SNX9 (Sorting nexin), Gallus gallus

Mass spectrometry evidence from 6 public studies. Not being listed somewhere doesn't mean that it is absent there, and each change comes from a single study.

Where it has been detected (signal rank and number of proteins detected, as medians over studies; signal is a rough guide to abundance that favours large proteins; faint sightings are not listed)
bursa of Fabricius (Gallus gallus with Reticuloendotheliosis virus)  #1600 of 5600 (1 study)
embryonic fibroblasts  #1200 of 2300 (1 study)
liver  #2300 of 5300 (1 study)
DT40 cells  #2700 of 6100 (1 study)
chondrogenic micromass culture  #2900 of 5900 (1 study)
brain  #4300 of 6300 (1 study)

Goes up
day 15 vs day 1 of chondrogenic culture, in chondrogenic micromass cultures from chicken embryonic limb bud chondroprogenitor cells: 2.5× (n=3)